== LOC100911483, Protein LOC100911483, Rattus norvegicus ==

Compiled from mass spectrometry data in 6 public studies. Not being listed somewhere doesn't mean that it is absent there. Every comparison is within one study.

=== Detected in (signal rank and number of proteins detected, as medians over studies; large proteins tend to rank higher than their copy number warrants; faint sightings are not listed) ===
  R28 cells | no. 910 of 4200 (1 study)
  neurointermediate lobe of pituitary | no. 1500 of 7800 (1 study)
  spermatids | no. 1900 of 4200 (1 study)
  Sertoli cells | no. 1900 of 4400 (1 study)
  spermatocytes | no. 1900 of 4300 (1 study)
  oligodendrocyte precursor cells | no. 1900 of 3400 (1 study)

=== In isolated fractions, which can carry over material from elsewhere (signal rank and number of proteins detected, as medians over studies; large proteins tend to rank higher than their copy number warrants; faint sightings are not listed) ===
  L6 myoblasts, membranes | no. 1000 of 6200 (1 study)

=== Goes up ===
  7-day myotubes vs undifferentiated myoblasts, in membrane-enriched fraction of rat L6 myoblast cell line differentiated into myotubes: 1.4× (n=3)

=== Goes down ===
  pork protein diet vs casein diet, in liver of male Sprague-Dawley rats: 3.4× (n=10)